**Acox3 (Peroxisomal acyl-coenzyme A oxidase 3), Mus musculus (entries 1 to 151 of 303)**

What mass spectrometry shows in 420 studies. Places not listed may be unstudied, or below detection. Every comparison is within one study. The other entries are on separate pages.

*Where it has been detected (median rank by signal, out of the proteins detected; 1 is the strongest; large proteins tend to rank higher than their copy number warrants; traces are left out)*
late 2-cell embryo  rank 170 of 5200 (2 studies, 170 to 180)
kidney tubules  rank 190 of 6100 (2 studies, 94 to 290)
late 1-cell embryo  rank 180 of 5200 (2 studies, 170 to 190)
MII oocytes  rank 190 of 3800 (4 studies, 150 to 200)
8-cell embryo  rank 140 of 1900 (4 studies, 130 to 160)
germinal vesicle oocytes  rank 190 of 3800 (2 studies, 190 to 200)
morula  rank 160 of 2400 (4 studies, 130 to 230)
full-grown oocytes  rank 190 of 3200 (2 studies, 150 to 240)
4-cell embryo  rank 140 of 1700 (4 studies, 130 to 170)
1-cell embryo  rank 170 of 2000 (2 studies, 160 to 180)
2-cell embryo  rank 170 of 1800 (2 studies, 160 to 170)
metaphase II oocytes  rank 170 of 1600 (1 study)
oocytes  rank 240 of 2000 (7 studies, 140 to 420)
bone marrow-derived dendritic cells (Mus musculus with Murine coronavirus)  rank 280 of 2600 (1 study)
blastocyst  rank 440 of 4200 (5 studies, 310 to 2500)
alveolar macrophages  rank 460 of 4000 (1 study)
kidney  rank 520 of 4800 (28 studies, middle half 280 to 790)
blood myeloid cells  rank 640 of 6000 (1 study)
bone marrow-derived dendritic cells  rank 470 of 2900 (2 studies, 320 to 620)
oocytes and preimplantation embryos  rank 470 of 2600 (1 study)
liver-recruited macrophages  rank 670 of 4600 (1 study)
macrophages  rank 800 of 5500 (2 studies, 780 to 810)
sperm  rank 750 of 4200 (3 studies, 110 to 1500)
N9 microglia  rank 1000 of 6300 (1 study)
RAW264.7 cells (Mus musculus with Streptococcus suis)  rank 710 of 2800 (1 study)
podocytes  rank 1200 of 7400 (1 study)
bone marrow inflammatory monocytes  rank 1100 of 6700 (1 study)
testis  rank 1000 of 5500 (8 studies, middle half 630 to 2100)
lacrimal gland  rank 540 of 1500 (1 study)
MutuDC cells  rank 1100 of 6400 (1 study)
Hoxb8-derived macrophages  rank 1100 of 5100 (2 studies, 930 to 1200)
pulmonary artery smooth muscle cells  rank 710 of 2200 (1 study)
spinal cord macrophages  rank 1400 of 8400 (1 study)
small intestine epithelium  rank 1100 of 4900 (1 study)
glomeruli  rank 1600 of 9700 (1 study)
heart left ventricle  rank 1200 of 5100 (2 studies, 1000 to 1400)
kidney glomerulus  rank 1600 of 8800 (1 study)
mini-oocytes  rank 1300 of 6000 (1 study)
microglia  rank 1300 of 6000 (9 studies, middle half 1100 to 1600)
cultured microglia  rank 1400 of 7000 (1 study)
paw skin  rank 1400 of 6900 (2 studies, 1300 to 1600)
colon epithelium (Mus musculus with Citrobacter rodentium)  rank 1400 of 6300 (1 study)
naive CD4+ T cells  rank 1200 of 4500 (1 study)
preosteoclasts  rank 1300 of 5600 (1 study)
gonadal adipose tissue  rank 1400 of 6400 (1 study)
gonadal white adipocytes  rank 1600 of 7600 (1 study)
bone marrow-derived macrophages  rank 1300 of 4300 (12 studies, middle half 1100 to 1400)
quadriceps muscle  rank 1300 of 4200 (2 studies, 160 to 2500)
spleen B cells  rank 1600 of 5900 (2 studies, 1300 to 1800)
colon epithelial cells  rank 1600 of 5800 (4 studies, 1400 to 2000)
kidney (Mus musculus with Mouse kidney parvovirus)  rank 960 of 2100 (1 study)
B cells  rank 1600 of 6000 (3 studies, 1500 to 1800)
AML cells  rank 1600 of 5600 (1 study)
hepatocytes  rank 1400 of 3900 (5 studies, 1100 to 2500)
Th17 cells  rank 1700 of 6000 (1 study)
Hoxb8-derived neutrophils  rank 1400 of 3900 (1 study)
bone marrow neutrophils  rank 1400 of 4000 (3 studies, 1100 to 2200)
muscle  rank 1300 of 3500 (1 study)
forebrain  rank 2000 of 7600 (1 study)
activated B cells  rank 2100 of 7800 (2 studies, 1200 to 3000)
BV-2 cells  rank 1700 of 5300 (2 studies, 1400 to 2000)
IMG microglial cells  rank 2100 of 7700 (2 studies, 1900 to 2300)
marginal zone B cells  rank 1700 of 4900 (1 study)
splenic marginal zone B cells  rank 1700 of 4900 (1 study)
glomerulus  rank 1600 of 4200 (5 studies, 1200 to 3600)
lung neutrophils  rank 1500 of 4000 (2 studies, 1500 to 1600)
dorsal root ganglion  rank 2200 of 7900 (3 studies, 1300 to 2300)
bone marrow monocytes  rank 1600 of 4100 (1 study)
lung fibroblasts  rank 2100 of 7100 (1 study)
bone marrow-derived macrophages (Mus musculus with Mycobacterium avium)  rank 1200 of 2100 (1 study)
subcutaneous adipose tissue  rank 2400 of 8700 (1 study)
peritoneal mast cells  rank 1800 of 4700 (1 study)
fibroblasts  rank 2400 of 7900 (1 study)
astrocytes  rank 2200 of 6800 (2 studies, 1500 to 3000)
skin  rank 2000 of 5400 (2 studies, 360 to 3600)
epididymal white adipose tissue  rank 2000 of 5500 (4 studies, 400 to 2900)
diaphragm  rank 2100 of 6100 (1 study)
subcutaneous white adipose tissue  rank 2100 of 6100 (3 studies, 1900 to 3200)
urine  rank 1200 of 2000 (1 study)
ileum  rank 2200 of 6100 (1 study)
intestinal epithelial cells  rank 2400 of 7300 (1 study)
spinal cord neural stem cells  rank 2000 of 5400 (1 study)
J774A.1 cells  rank 2200 of 5900 (1 study)
cortical astrocytes  rank 2300 of 6500 (1 study)
heart  rank 1900 of 4400 (20 studies, middle half 1600 to 2600)
visceral adipose tissue  rank 2300 of 6300 (2 studies, 2200 to 2300)
CD4+ T cells  rank 2500 of 7100 (5 studies, 1600 to 3700)
small intestine  rank 2300 of 6000 (2 studies, 2200 to 2400)
spleen  rank 2400 of 6600 (11 studies, middle half 1900 to 3100)
spinal cord  rank 2200 of 5400 (2 studies, 1600 to 2800)
bone marrow  rank 2600 of 7600 (2 studies, 2500 to 2700)
liver  rank 2200 of 5300 (62 studies, middle half 1700 to 2600)
MH22a cells  rank 2400 of 6300 (1 study)
Purkinje cells  rank 1600 of 2600 (1 study)
GT1-7 cells  rank 2000 of 4200 (1 study)
cortical GFP-negative cells  rank 2000 of 3900 (2 studies, 1700 to 2300)
lymph node fibroblastic reticular cells  rank 1700 of 2800 (1 study)
cortex  rank 2600 of 6700 (1 study)
splenic red pulp macrophages  rank 2600 of 6400 (1 study)
MIN6 cells  rank 3000 of 8300 (1 study)
fetal liver HSPCs  rank 1900 of 3300 (1 study)
bEnd.3 cells  rank 2400 of 5300 (2 studies, 1900 to 2900)
lung  rank 2700 of 6500 (12 studies, middle half 2400 to 3100)
lineage-negative bone marrow cells  rank 2100 of 4000 (1 study)
large intestine  rank 2900 of 7300 (1 study)
T cells  rank 2700 of 6100 (3 studies, 2200 to 4400)
cardiomyocytes  rank 2600 of 5800 (2 studies, 1900 to 3200)
right ventricle  rank 2400 of 4900 (3 studies, 2400 to 3200)
immortalized bone marrow-derived macrophages  rank 2400 of 5100 (3 studies, 1500 to 2500)
peritoneal exudate cells  rank 2400 of 4700 (1 study)
adipose tissue  rank 2800 of 6500 (1 study)
jejunum  rank 3100 of 7600 (2 studies, 1900 to 4300)
γδT17 cells  rank 2800 of 6100 (1 study)
proximal colon  rank 2700 of 5900 (1 study)
RAW264.7 cells  rank 2600 of 5300 (3 studies, 2500 to 2700)
hematopoietic progenitor cells  rank 2900 of 6600 (1 study)
distal colon  rank 2800 of 6000 (1 study)
peritoneal macrophages  rank 3000 of 6800 (1 study)
gastric epithelial cells  rank 2400 of 4400 (1 study)
brown adipose tissue  rank 2700 of 5300 (6 studies, 1200 to 2800)
heart infarct border zone  rank 2000 of 2900 (1 study)
soleus muscle  rank 2600 of 4800 (5 studies, 1600 to 3200)
natural killer cells  rank 2600 of 4600 (2 studies, 2500 to 2600)
primary myoblasts  rank 3000 of 6000 (1 study)
ovary  rank 3200 of 6900 (2 studies, 2800 to 3600)
brain endothelial cells  rank 2900 of 5500 (3 studies, 2700 to 2900)
mIMCD3 cells  rank 2900 of 5400 (1 study)
leukemia stem cells  rank 3000 of 6100 (2 studies, 1100 to 4900)
hippocampus  rank 3100 of 6400 (10 studies, middle half 2400 to 4100)
left ventricle  rank 2700 of 4900 (4 studies, 2400 to 3300)
naive CD8+ T cells  rank 2700 of 4700 (2 studies, 2400 to 2900)
activated splenocytes  rank 2800 of 5000 (1 study)
embryonic stem cells  rank 3300 of 7000 (4 studies, 2800 to 5400)
sciatic nerve  rank 3300 of 7000 (3 studies, 3100 to 3900)
lung tumor  rank 3000 of 5500 (1 study)
calvarial osteoblasts  rank 2800 of 4800 (1 study)
inhibitory forebrain neurons  rank 2500 of 3800 (1 study)
intestinal organoids  rank 2700 of 4600 (1 study)
Y1 cells  rank 2400 of 3400 (1 study)
intestine  rank 3500 of 7600 (3 studies, 2100 to 4400)
skeletal muscle  rank 2600 of 4200 (4 studies, 1700 to 3500)
cytotoxic T cells  rank 3400 of 6800 (3 studies, 2800 to 4500)
thalamus  rank 3900 of 8800 (1 study)
embryonic fibroblasts  rank 3500 of 6900 (9 studies, middle half 3300 to 4300)
femur  rank 3300 of 6200 (1 study)
C2C12 cells  rank 3300 of 6100 (2 studies, 2900 to 3600)
right atrium  rank 3200 of 5500 (2 studies, 2500 to 3800)
blood progenitor cells  rank 3900 of 8300 (1 study)
Hepa 1-6 cells  rank 3800 of 7800 (1 study)
prefrontal cortex  rank 3400 of 6200 (1 study)
kidney medullary cells  rank 2800 of 4200 (1 study)